TGGT1_253900, parasite porphobilinogen synthase PBGS in Toxoplasma gondii

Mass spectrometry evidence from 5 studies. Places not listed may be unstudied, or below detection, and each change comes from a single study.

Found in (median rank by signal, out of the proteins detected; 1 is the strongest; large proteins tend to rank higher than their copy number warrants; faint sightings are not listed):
tachyzoites | #480 of 4400 (3 studies, 220 to 490)
cultured cells | #490 of 2600 (1 study)

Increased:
cultured human cells; Toxoplasma gondii infection vs uninfected: quantified only in infected (n=6)